## Shroom4, Shroom family member 4 in Rattus norvegicus [F1LVL5]

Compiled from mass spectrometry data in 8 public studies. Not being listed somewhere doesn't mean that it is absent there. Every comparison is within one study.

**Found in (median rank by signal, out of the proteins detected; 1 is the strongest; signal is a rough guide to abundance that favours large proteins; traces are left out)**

glomerulus; no. 2500 of 6200 (1 study)
lung; no. 3700 of 7600 (2 studies, 3300 to 4100)
kidney tubules; no. 3600 of 5900 (1 study)
heart; no. 3900 of 6400 (3 studies, 2300 to 4000)

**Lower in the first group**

lung tissue of rats; 3 h after oleic acid vs before treatment: 1.5× (n=3)

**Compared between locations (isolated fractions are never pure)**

Rattus norvegicus; tubules vs glomeruli, after ex vivo perifusion: 2.6× lower (n=3)

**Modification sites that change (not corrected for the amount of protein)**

S1017 phosphorylation (F1LVL5): rat cardiac cells in an in vitro model of myocardial hypertrophy and fibrosis; myocardial hypertrophy and fibrosis model vs control: 1.8× lower (n=3)
S665 phosphorylation (F1LVL5): kidney of Wistar rats; cyclosporine A (3 days) vs saline vehicle: 1.4× higher (n=4)